Streptomyces coelicolor Fumarylacetoacetase-like C-terminal domain-containing protein (SCO0361)

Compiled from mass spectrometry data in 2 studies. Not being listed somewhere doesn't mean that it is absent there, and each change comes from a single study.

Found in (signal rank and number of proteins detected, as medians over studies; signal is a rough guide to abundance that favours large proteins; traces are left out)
- cultured cells — #1100 of 2100 (1 study)

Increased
- strain 2H1I vs wild type, in Streptomyces coelicolor colonies grown on SFM agar: 7.9× (n=3)
- strain 8H1B vs wild type, in Streptomyces coelicolor colonies grown on SFM agar: 2.9× (n=3)
- strain 9H1A vs wild type, in Streptomyces coelicolor colonies grown on SFM agar: 2.1× (n=3)